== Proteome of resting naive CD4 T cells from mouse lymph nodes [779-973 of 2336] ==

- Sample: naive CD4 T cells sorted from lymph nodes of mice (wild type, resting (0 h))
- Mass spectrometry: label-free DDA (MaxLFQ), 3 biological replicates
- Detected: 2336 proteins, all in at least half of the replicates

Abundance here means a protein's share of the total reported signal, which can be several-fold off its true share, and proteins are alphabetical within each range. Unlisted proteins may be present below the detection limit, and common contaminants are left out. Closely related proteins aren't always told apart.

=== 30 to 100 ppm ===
- Abce1
- Acadm
- Acads
- Acly
- Adss2
- Aimp1
- Apbb1ip
- Aprt
- Arhgap25
- Arhgap4
- Arpp19
- Atp2a2
- Atp5pf
- Bax
- Bcat2
- Bclaf1
- Bdh1
- Blvra
- C1qbp
- Cad
- Calu
- Ccdc146
- Cd3e
- Celf2
- Chmp1b1/Chmp1b2
- Chtop
- Clta
- Cnp
- Copb1
- Copb2
- Coro1c
- Cox6b1
- Cox6c
- Crocc
- Cyb5a
- Cyc1
- Dbi
- Ddost
- Ddx19a
- Ddx6
- Def6
- Dlat
- Dnaja1
- Dnajb1
- Dnajc7
- Dync2h1
- Ehd3
- Eif1
- Eif3g
- Eif3j1/Eif3j2
- Eif3k
- Eif4g1
- Eif4h
- Eif6
- Ephx1
- Fabp5
- Fkbp5
- Frg1
- Gars1
- Gimap9
- Glo1
- Gls
- Gpx4
- Gsdma/Gsdma2
- H2ac20/Hist2h2aa1
- Hacd3
- Hdac2
- Heatr1
- Hm13
- Hmga1
- Hmgb3
- Hmox2
- Hnrnph2
- Hnrnpll
- Hpcal1
- Hprt1
- Hyou1
- Idh3b
- Ifit1
- Ipo5
- Itgam
- Ivd
- Kcnab2
- Kif5b
- Lars1
- Lgals9
- Lrrfip1
- Lsm3
- Lsm8
- Luc7l3
- Mbnl1/Mbnl2
- Mcm2
- Mcm3
- Mcm6
- Mcm7
- Mlec
- Mob1a/Mob1b
- Mri1
- Nars1
- Nasp
- Ncbp1
- Nckap1l
- Ndufa10
- Ndufa9
- Ndufs2
- Ndufv1
- Nolc1
- Nt5c
- Nup153
- Nup205
- Nup98
- Ostf1
- Oxct1
- Pabpn1
- Pacsin1
- Parp3
- Pdcd6
- Pdia6
- Pds5b
- Phf5a
- Pip4k2a
- Pnn
- Pnp
- Polr2b
- Ppil1
- Ppm1g
- Ppp2r2a/Ppp2r2d
- Prkcsh
- Prpf38b
- Prps1
- Psma2
- Psmb6
- Psmb7
- Psmb9
- Psmc1
- Psmd7
- Ptpa
- Ptpn1
- Rab2a/Rab2b
- Rad21
- Rbm22
- Rbm25
- Rigi
- Ripor2
- Rnf213
- Rnh1
- Rplp1
- Rras2
- Rsl1d1
- Sart3
- Scp2
- Sdhb
- Sec11a
- Sec22b
- Sec61a1
- Sephs1
- Sf1
- Sf3a2
- Sfxn1
- Shmt2
- Skic8
- Snrpf
- Snw1
- Snx2
- Snx5
- Spn
- Spr
- Srm
- Srp72
- Srsf6
- Stag2
- Stat3
- Stk38
- Stmn1
- Strap
- Strn
- Stt3a
- Suclg1
- Tars1
- Tbca
- Thumpd1
- Timm13
- Tmed9
- Trap1
- Trbc1
- Ttc38
- Txnl1
- Uqcrb
- Uqcrfs1
- Usp7
- Vapa
- Vps35
- Wars1
- Was
- Znf638